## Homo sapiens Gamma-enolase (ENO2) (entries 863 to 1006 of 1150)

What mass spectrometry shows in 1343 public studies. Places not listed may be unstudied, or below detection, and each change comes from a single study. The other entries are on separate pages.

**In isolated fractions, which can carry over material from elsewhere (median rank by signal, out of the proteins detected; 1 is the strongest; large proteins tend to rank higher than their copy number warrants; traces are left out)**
- bronchial epithelial cells, mucus — rank 860 of 4000 (1 study)
- prostate cancer cells, culture medium — rank 830 of 3600 (2 studies, 170 to 1500)
- adipose-derived mesenchymal stromal cells, culture medium — rank 860 of 3700 (2 studies, 190 to 1500)
- lung cancer cell lines, culture medium — rank 920 of 4100 (1 study)
- iPSC-derived cortical neurons, insoluble fraction — rank 860 of 3200 (1 study)
- U2OS cells, microtubule-enriched residue — rank 850 of 2800 (1 study)
- pancreatic ductal adenocarcinoma cells, secretome — rank 880 of 3100 (1 study)
- U2OS cells, mitochondria-enriched membranes — rank 1000 of 3900 (1 study)
- cerebral cortex, microvessels — rank 1300 of 6100 (1 study)
- SH-SY5Y cells, plasma membrane — rank 1200 of 4600 (1 study)
- pancreatic cancer cell lines, culture medium — rank 1200 of 4100 (1 study)
- MDA-MB-231 cells, membranes — rank 1200 of 4300 (1 study)
- IMR-5 cells, plasma membrane — rank 1300 of 4500 (1 study)
- NGP cells, plasma membrane — rank 1600 of 5500 (1 study)
- HEK293T cells, microsomes — rank 1900 of 6400 (1 study)

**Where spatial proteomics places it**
- cytosol — U2OS cells, HEK293 cells, SGBS adipocytes, SGBS preadipocytes, iNeurons, CFBE41o- cells, A549 cells
- cytoplasm — MRC-5 cells, fibroblasts, liver

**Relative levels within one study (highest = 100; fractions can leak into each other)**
- kidney cancer cell lines 100, autonomic ganglia cancer cell lines 89, skin cancer cell lines 84, prostate cancer cell lines 83, down to soft tissue cancer cell lines 26
- LCC2 cells 100, BT-549 cells 100, MCF7 cells 75, HCC70 cells 54, down to SK-BR-3 cells 24
- SUM149PT cells 100, HCC1143 cells 95, HCC38 cells 81, MCF7 cells 80, down to T47D cells 28
- MDA-MB-231 cells 100, MDA-MB-453 cells 92, SUM185PE cells 69, BT-549 cells 64, down to MDA-MB-468 cells 39
- cortical neurons 100, neural progenitor cells 19, induced pluripotent stem cells 10
- RKO cells 100, induced pluripotent stem cells 55, HT-29 cells 32
- embryoid bodies 100, embryonic stem cells 62, foreskin fibroblasts 52
- Caki-2 cells 100, ACHN cells 21, ECRF24 cells 7
- HEL92.1.7 cells 100, SD-1 cells 43, PL-21 cells 22, SET-2 cells 21, down to ME-1 cells 3
- SK-MEL-1 cells 100, SH-4 cells 36, SK-MEL-3 cells 33, G-361 cells 17, down to RPMI-7951 cells 12
- RPMI-8402 cells 100, PF-382 cells 79, MOLT-3 cells 70, KARPAS-45 cells 68, down to MN-60 cells 14
- COR-L24 cells 100, TT cells 51, KYSE-270 cells 3, SU.86.86 cells 1
- 2102Ep cells 100, embryonic stem cells 79, foreskin fibroblasts 22
- spinal cord 100, subplate 78, striatum 71, cerebellar white matter 53, down to medial ganglionic eminence 19
- HFE cells 100, NUGC cells 40, MKN cells 7
- Jurkat cells 100, SK-N-AS cells 39, HEK293T cells 8, CAL-33 cells 6
- skull 100, vertebra 57, pelvis 36
- RPE1 cells 100, U2OS cells 73, HCT116 cells 24, HEK293T cells 11
- SNU-387 cells 100, HLF cells 59, HLE cells 58, HuH-6 cells 58, down to Hep3B cells 22
- Jurkat cells 100, LPS141 cells 84, SK-MEL-147 cells 79, SK-MEL-2 cells 52, down to NCI-H2030 cells 6
- MM.1S cells extracellular vesicles 100, U266 cells extracellular vesicles 26, H929 cells extracellular vesicles 10
- colorectal cancer cell lines culture medium 100, cancer-associated fibroblasts culture medium 55, lung cancer cell lines culture medium 50, pancreatic cancer cell lines culture medium 34
- SW1990 cells 100, HPAC cells 48, MIA PaCa-2 cells 41, PANC-1 cells 32, down to AsPC-1 cells 3
- Jurkat cells 100, RKO cells 36, GAMG cells 35, LNCaP cells 28, down to MCF7 cells 4
- SNU-387 cells 100, HLF cells 58, Huh-6 cells 58, HLE cells 58, down to Hep3B cells 21
- NCI-H1975 cells culture medium 100, NCI-H23 cells culture medium 95, NCI-H1437 cells culture medium 29
- pancreatic stellate cells 100, PANC-1 and stellate cell co-culture 52, PANC-1 cells 45
- CaOV3 cells 100, ES-2 cells 33, JHOC-5 cells 32, KURAMOCHI cells 27, down to NIH:OVCAR-3 cells 19
- fractions of neural stem cells: cytosol 100, whole 99, nucleus 25
- MDA-MB-231 cells 100, BT-549 cells 32, MCF10A cells 9
- fractions of HEK293T cells: whole 100, microsomes 76, REEP5-positive ER membrane vesicles 46
- fractions of MDA-MB-231 cells: large extracellular vesicles 100, motile vesicles 78, small extracellular vesicles 55, blebbisomes 40

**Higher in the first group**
- 22Rv1 prostate cancer cells vs benign RWPE-1 cells, both in MEM — human 22Rv1 prostate cancer cells vs human RWPE-1 benign prostate epithelial cells — 5.1x (n=3)
- dBET6-resistant vs parental — human A1847 ovarian cancer cells — 1.6x (n=4)
- riboflavin-deficient vs 1 µM riboflavin medium, 144 h — human A375 melanoma cells — 1.5x (n=5)
- BRAF-inhibitor-resistant A375R vs parental A375, both DMSO-treated — BRAF-inhibitor-resistant human A375R melanoma cells selected with PLX4032 vs human A375 melanoma cells — 1.7x (n=4)
- actinomycin D + nutlin-3a vs untreated — human A549 lung carcinoma cells (lysate) — 1.7x (n=3)
- PRDX6 knockdown vs control siRNA, both with 4 Gy ionizing radiation — human A549 lung carcinoma cells — 1.7x (n=3)
- activated platelet-rich plasma vs platelet-poor plasma — blood plasma fractions of elderly patients after depletion of abundant proteins — 2.1x (n=32)
- anoxia vs 20% oxygen — cultured human bone marrow mesenchymal stem cells — 3.8x (n=3)
- ischemia vs 20% oxygen — cultured human bone marrow mesenchymal stem cells — 5.2x (n=3)
- BT-549 triple-negative breast cancer cells vs non-tumorigenic MCF-10A cells — human BT-549 breast cancer cells vs human MCF-10A breast epithelial cells — 3.7x (n=9)
- 3D culture vs 2D culture — human C3A hepatocellular carcinoma cells — 2.7x (n=3)
- SARS-CoV-2 infection (24 h) vs mock — human Calu-3 cells — 1.6x (n=3)
- day 43 vs day 0 of differentiation — human cerebral organoids derived from stem cells — 2.1x (n=4)
- day 70 vs day 0 of differentiation — human cerebral organoids derived from stem cells — 4.3x (n=4)
- day 120 vs day 0 of differentiation — human cerebral organoids derived from stem cells — 4.8x (n=4)
- differentiated cells vs stem cells — differentiated epithelial cells of human colon organoids grown in vitro vs stem cells of human colon organoids grown in vitro — 1.5x (n=3)
- neurons vs neural progenitor cells — cortical neurons differentiated from human induced pluripotent stem cells vs neural progenitor cells differentiated from human induced pluripotent stem cells — 5.2x (n=6)
- cortical organoids (IDMA medium) vs undifferentiated iPSCs — 10-week cortical organoids differentiated from human induced pluripotent stem cells vs human induced pluripotent stem cells (UCLiOO017-A-1 line) — 13x (n=3)
- cortical organoids (BrainPhys medium) vs undifferentiated iPSCs — 10-week cortical organoids differentiated from human induced pluripotent stem cells vs human induced pluripotent stem cells (UCLiOO017-A-1 line) — 11x (n=3)
- 14 days of differentiation (PBS) vs undifferentiated — human neural stem cells differentiated in culture for 14 days vs human neural stem cells in culture — 3.9x (n=3)
- 30 days of differentiation vs undifferentiated stem cells — human neocortex-derived neuroepithelial stem cell cultures — 1.5x (n=3)
- 60 days of differentiation vs undifferentiated stem cells — human neocortex-derived neuroepithelial stem cell cultures — 1.6x (n=3)
- 90 days of differentiation vs undifferentiated stem cells — human neocortex-derived neuroepithelial stem cell cultures — 2.8x (n=3)
- 120 days of differentiation vs undifferentiated stem cells — human neocortex-derived neuroepithelial stem cell cultures — 2.1x (n=2)
- 3D bioreactor vs 2D plate culture, supermeres — conditioned medium of human DiFi colorectal cancer cells — 4.1x (n=3)
- embryoid bodies vs iPSCs — embryoid bodies differentiated from human hi12 iPSCs vs human hi12 induced pluripotent stem cells — 1.6x (n=3)
- embryoid body differentiation vs undifferentiated stem cells — embryoid bodies differentiated from human H9 embryonic stem cells vs human H9 embryonic stem cells — 1.6x (n=3)
- UVA irradiation (7 days) vs unirradiated — primary normal human epidermal keratinocytes (NHEK) expanded in culture — quantified only in UVA 7 d (n=3)
- polychromatophilic stage vs late basophilic stage — FACS-sorted erythroid cells from in vitro differentiation of human CD34+ hematopoietic stem and progenitor cells — 1.6x (n=4)
- neoplastic parenchyma vs histologically healthy acinar parenchyma — microdissected parenchymal regions of pancreas from pancreatic ductal adenocarcinoma patients — 4.1x (n=9)
- YRDC knockdown vs control knockdown, both in high threonine medium — human GSC456 glioblastoma stem cells — 1.4x (n=4)
- USP18 knockout vs wild type, both treated with IFN — human HAP1 cells — 1.8x (n=3)
- gefitinib-resistant HCC827/GR vs parental HCC827 — human HCC827 lung adenocarcinoma cells — 9.1x (n=3)
- COX6B1 knockout vs wild type — human HEK293 cells — 2.3x (n=3)
- ATP5F1B knockout vs wild type — human HEK293 cells — 1.9x (n=3)
- hypoxia (1% O2, 1 week) vs normoxia (21% O2) — human HEK293 wild-type cells — 1.7x (n=3)
- chronic heat stress 39 °C for 1 day vs 37 °C, Hsp90α knockout — human HEK293T cells — 1.6x (n=3)
- chronic heat stress 39 °C for 4 days vs 37 °C, Hsp90α knockout — human HEK293T cells — 2x (n=3)
- chronic heat stress 39 °C for 1 day vs 37 °C, Hsp90β knockout — human HEK293T cells — 1.7x (n=3)
- chronic heat stress 39 °C for 4 days vs 37 °C, Hsp90β knockout — human HEK293T cells — 2.7x (n=3)
- 15 µM BI8626 (24 h) vs DMSO vehicle — human HEK293T cells — 2.2x (n=4)
- 14 days on 2D polystyrene vs day 0 — CD34-positive hematopoietic stem cells from mobilized peripheral blood of healthy donors, expanded in vitro — 3.2x (n=4)
- 14 days on 3D PDMS scaffolds vs day 0 — CD34-positive hematopoietic stem cells from mobilized peripheral blood of healthy donors, expanded in vitro — 3.7x (n=4)
- DFX (iron chelator) treatment vs untreated — human HepG2 cells — 1.4x (n=3)
- HCMV infection (48 h) vs mock, in wild-type cells — human HFF-1 foreskin fibroblasts — 2x (n=4)
- HCMV infection (72 h) vs mock, in wild-type cells — human HFF-1 foreskin fibroblasts — 1.9x (n=4)
- HCMV infection (48 h) vs mock, in ZAP knockout cells — human HFF-1 foreskin fibroblasts — 2.4x (n=4)
- HCMV infection (72 h) vs mock, in ZAP knockout cells — human HFF-1 foreskin fibroblasts — 2.5x (n=4)
- sodium butyrate (0.5 mM, 5 days) vs undifferentiated — human HL-60 clone 15 cells — 2.9x (n=4)
- sodium butyrate plus IL-5 (5 days) vs undifferentiated — human HL-60 clone 15 cells — 3.8x (n=4)
- miR-940 overexpression vs control pre-miR transfection — human HT-1080 fibrosarcoma cells — 2.4x (n=4)
- RSL3 vs vehicle (DMSO) — human HT-1080 fibrosarcoma cells — 1.4x (n=3)
- PHD2 and GSTP1 double knockout vs control — human HT29 colorectal cancer cells — 2.6x (n=3)
- replicative senescent vs proliferative — NP-40-insoluble fraction of human IMR90 lung fibroblasts — 1.6x (n=4)
- replicative senescent vs proliferative, both ATP-supplemented — NP-40-insoluble fraction of human IMR90 lung fibroblasts — 1.8x (n=4)
- Ngn2-induced neurons (18 days) vs hiPSCs — human hiPSC-derived Ngn2-induced neurons vs human hiPSCs — 9x (n=2)
- day 1 vs day 0 of neuronal differentiation — H9 human embryonic stem cells differentiating into induced neurons by NGN2 induction — 1.6x (n=2)
- day 10 vs day 0 of neuronal differentiation — H9 human embryonic stem cells differentiating into induced neurons by NGN2 induction — 1.6x (n=2)
- day 12 vs day 0 of neuronal differentiation — H9 human embryonic stem cells differentiating into induced neurons by NGN2 induction — 2.1x (n=2)
- 9 days of differentiation vs undifferentiated iPSCs — human iPSC-derived NGN2-induced glial-free excitatory neurons (igNeurons) differentiated from iPSCs — 20x (n=3)
- day 15 vs day 9 of differentiation — human iPSC-derived NGN2-induced glial-free excitatory neurons (igNeurons) differentiated from iPSCs — 1.5x (n=3)
- day 40 neurons vs undifferentiated iPSCs — human iPSC-derived NGN2-induced glial-free excitatory neurons (igNeurons) differentiated from iPSCs — 46x (n=3)
- day 7 of neuronal induction vs undifferentiated iPSCs — human iPSC-derived cells carrying doxycycline-inducible NGN2, cultured feeder-free — 13x (n=3)
- day 14 of neuronal induction vs undifferentiated iPSCs — human iPSC-derived cells carrying doxycycline-inducible NGN2, cultured feeder-free — 18x (n=3)
- ML792 (400 nM, 48 h) vs DMSO vehicle — human ChiPS4 induced pluripotent stem cells — 1.8x (n=4)
- day 60 vs day 5 of maturation, wild type — human iPSC-derived cardiomyocytes — 2.6x (n=3)
- LPS (24 h) vs unstimulated — human iPSC-derived macrophages (KOLF2 line) differentiated in culture — 2.6x (n=3)
- day 7 of neuronal differentiation vs undifferentiated iPSCs — human KOLF2.1J iPSCs differentiated into neurons in culture — 3.5x (n=5)
- day 10 of neuronal differentiation vs undifferentiated iPSCs — human KOLF2.1J iPSCs differentiated into neurons in culture — 12x (n=5)
- day 14 of neuronal differentiation vs undifferentiated iPSCs — human KOLF2.1J iPSCs differentiated into neurons in culture — 21x (n=5)
- day 21 of neuronal differentiation vs undifferentiated iPSCs — human KOLF2.1J iPSCs differentiated into neurons in culture — 28x (n=5)
- day 28 of neuronal differentiation vs undifferentiated iPSCs — human KOLF2.1J iPSCs differentiated into neurons in culture — 27x (n=5)
- day 5 vs day 3 of doxycycline-induced NGN3 differentiation — human NGN3-inducible iPSC-derived neurons (NGN3m line) differentiated in culture — 1.7x (n=3)
- day 4 of differentiation vs day 0 iPSCs — human Ff-I01 iPSCs differentiated into hepatocyte-like cells in 2D culture — 2.4x (n=2)
- CTL019 CAR-T cells (3 days) vs no CAR-T cells, non-targeting control — human JeKo-1 mantle cell lymphoma cells with CRISPR activation — 1.8x (n=3)
- PMA vs untreated, in SNORD127-inactivated cells — human K562 cells with SNORD127 gene inactivated — 3.2x (n=3)
- PMA vs untreated, in SNORD98-inactivated cells — human K562 cells with SNORD98 gene inactivated — 3.1x (n=4)
- PMA vs untreated, in SNORD91A-inactivated cells — human K562 cells with SNORD91A gene inactivated — 2x (n=4)
- LNCaP prostate cancer cells vs benign RWPE-1 cells, both in MEM — human LNCaP prostate cancer cells vs human RWPE-1 benign prostate epithelial cells — 1.8x (n=3)
- 10 nM R1881 vs ethanol vehicle — human LNCaP cells grown in charcoal-stripped serum medium — 1.5x (n=3)
- large cell neuroendocrine carcinoma vs adenocarcinoma — early-stage non-small cell lung cancer tumours — 1.4x (n=10)
- transformed M1B26 cells vs MCF10A cells — FACS-sorted green-labelled human M1B26 cells (transformed MCF10A derivative) vs FACS-sorted red-labelled human MCF10A breast epithelial cells — 1.9x (n=5)
- STARD7 shRNA knockdown vs control shRNA — human MCF7 breast cancer cells — 1.8x (n=3)
- long-term estrogen-deprived (LTED) vs parental, both serum-starved and unstimulated — human MCF7 breast cancer cells — 2.1x (n=3)
- tamoxifen-resistant (TAMR) vs parental, both serum-starved and unstimulated — human MCF7 breast cancer cells — 5.7x (n=3)
- long-term estrogen-deprived (LTED) cells in their own estrogen-free medium vs parental cells in normal medium — human MCF7 breast cancer cells — 3x (n=3)
- tamoxifen-resistant (TAMR) cells with 4-hydroxytamoxifen vs parental cells in normal medium — human MCF7 breast cancer cells — 3.9x (n=3)
- long-term estrogen deprivation vs parental regular medium — human MCF7 breast cancer cells — 3x (n=3)
- CD44 siRNA knockdown vs control — human MDA-MB-231 breast cancer cells — 1.3x (n=3)
- Melbourne Medium vs conventional DMEM, both in 2D culture — human MDA-MB-231 breast cancer cells — 2.9x (n=4)
- MDA-MB-231 triple-negative breast cancer cells vs non-tumorigenic MCF-10A cells — human MDA-MB-231 breast cancer cells vs human MCF-10A breast epithelial cells — 11x (n=9)
- differentiation time point 10 vs time point 1 — human iPSC-derived patterned motor neurons — 5x (n=2)
- CAF-induced MDSC vs immature dendritic cells — monocyte-derived myeloid cells from healthy human blood donors — 5.3x (n=3)
- IFN-γ (48 h) vs no IFN-γ, both with negative control siRNA — human NCI-H1944 lung adenocarcinoma cells — 1.4x (n=3)
- neural progenitor cells vs pluripotent stem cells — neural progenitor cells differentiated from human induced pluripotent stem cells vs human induced pluripotent stem cells — 2x (n=6)